Title: Taurochenodeoxycholic acid 3-sulfate

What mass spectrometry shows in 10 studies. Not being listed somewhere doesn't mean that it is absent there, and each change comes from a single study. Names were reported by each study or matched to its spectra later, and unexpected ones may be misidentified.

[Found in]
- blood plasma (Homo sapiens)  7 studies
- blood serum (Homo sapiens)  3 studies
- blood serum (Homo sapiens with Plasmodium falciparum)  1 study
- urine (Homo sapiens)  1 study
- feces (microbial community with Homo sapiens)  1 study

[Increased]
- blood plasma of adult patients hospitalized with suspected infection and control participants; melioidosis vs culture-negative suspected infection: 3.7x (n=22)
- serum of children; Plasmodium falciparum malaria vs before infection: 1.8x (n=99)

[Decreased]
- stool of people with primary Clostridioides difficile infection; week 4 vs week 1 after diagnosis: 8x (n=36)